Mediator of RNA polymerase II transcription subunit 19 (ROX3), Saccharomyces cerevisiae [P25046]

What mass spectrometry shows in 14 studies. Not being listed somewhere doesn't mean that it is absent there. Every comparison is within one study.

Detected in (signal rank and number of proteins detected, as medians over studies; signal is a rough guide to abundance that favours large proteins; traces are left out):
* cultured cells [rank 2400 of 3700 (10 studies, middle half 1500 to 2700)]

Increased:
* Saccharomyces cerevisiae chemostat cultures at dilution rate 0.2 per hour | nitrogen limitation (C/N 50) vs carbon limitation | 1.6x (n=2)

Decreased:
* Saccharomyces cerevisiae BY4741 cells | 2 h glycerol at 37°C vs glucose, wild type | 1.7x (n=4)

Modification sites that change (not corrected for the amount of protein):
* S197 phosphorylation (P25046): Saccharomyces cerevisiae wild-type cells grown in synthetic dextrose complete medium | nitrogen starvation vs exponential growth, wild type | 2.2x higher (n=6)
* S201 phosphorylation (P25046): Saccharomyces cerevisiae wild-type cells grown in synthetic dextrose complete medium | nitrogen starvation vs exponential growth, wild type | 1.7x higher (n=6)
* S208 phosphorylation (P25046): Saccharomyces cerevisiae wild-type cells grown in synthetic dextrose complete medium | nitrogen starvation vs exponential growth, wild type | 1.5x lower (n=6)
* T204 phosphorylation (P25046): Saccharomyces cerevisiae BY4741 cells | starvation vs exponential growth | 2.3x lower (n=2)